# Cationic cecal metabolites in mice on a fiber-rich versus a fiber-free diet

Female BALB/c mice under specific-pathogen-free conditions were fed either a fiber-rich or a fiber-free diet for 40 days, and their cecal contents were compared by capillary electrophoresis–mass spectrometry in positive ion mode. Dietary fiber escapes digestion in the small intestine and is fermented by cecal bacteria, reshaping the microbial community and its products.

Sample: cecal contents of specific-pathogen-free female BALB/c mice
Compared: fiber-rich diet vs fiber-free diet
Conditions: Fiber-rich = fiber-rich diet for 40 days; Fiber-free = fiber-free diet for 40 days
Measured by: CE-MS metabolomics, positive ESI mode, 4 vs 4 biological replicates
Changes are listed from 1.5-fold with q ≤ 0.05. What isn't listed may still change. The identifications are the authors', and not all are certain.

Of 91 compounds tested, 11 were higher and none lower in “Fiber-rich” than in “Fiber-free”.

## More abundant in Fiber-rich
Arginine; 16×, 4/4 agree
Glucosamine; 11×, 4/4 agree
Hydroxyproline; 6.1×, 4/4 agree
Thiamine; 5.2×, 4/4 agree
Betaine; 4.7×, 4/4 agree
beta-Alanine; 3.6×, 4/4 agree
ADMA; 3.3×, 4/4 agree

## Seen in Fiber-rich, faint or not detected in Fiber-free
DOPA; 4/4 replicates
5-Hydroxyindoleacetic acid; 4/4 replicates
Dimethylglycine; 4/4 replicates
N6-Methyl-2'-deoxyadenosine; 4/4 replicates

Every significant change is an increase on the fiber-rich diet, led by arginine, glucosamine, hydroxyproline, thiamine and betaine, with DOPA, 5-hydroxyindoleacetic acid and dimethylglycine detected on the fiber-rich diet but not on the fiber-free diet. The two diets differ in overall composition, not only in fiber, so compounds such as betaine and thiamine may come straight from the feed rather than from fiber fermentation.